RPS21, Small ribosomal subunit protein uS5 in Candida albicans

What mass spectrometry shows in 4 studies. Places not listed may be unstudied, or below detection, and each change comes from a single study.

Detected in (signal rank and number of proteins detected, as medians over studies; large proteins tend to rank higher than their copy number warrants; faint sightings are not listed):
cultured cells  #78 of 3600 (3 studies, 77 to 79)
bone marrow-derived macrophages (Mus musculus with Candida albicans)  #240 of 9300 (1 study)

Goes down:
Lee medium vs YNB minimal medium — Candida albicans SC5314 cells — 1.8-fold (n=4)